# S-phase kinase-associated protein 1 (SKP1) in Equus caballus

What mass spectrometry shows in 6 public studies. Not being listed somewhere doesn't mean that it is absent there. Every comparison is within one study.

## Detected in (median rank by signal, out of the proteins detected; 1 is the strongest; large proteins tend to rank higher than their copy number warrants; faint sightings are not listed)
  superficial digital flexor tendon	no. 870 of 4600 (1 study)
  endometrium	no. 590 of 2000 (1 study)
  articular cartilage	no. 810 of 3000 (1 study)
  deep digital flexor tendon	no. 950 of 3900 (1 study)
  left ventricle	no. 1000 of 4500 (1 study)
  common digital extensor tendon	no. 980 of 3800 (1 study)
  right ventricle	no. 1200 of 4600 (1 study)
  myofibroblasts	no. 1300 of 3200 (1 study)
  right atrium	no. 1500 of 3900 (2 studies, 1000 to 2000)
  left atrium	no. 1500 of 3800 (2 studies, 1000 to 2000)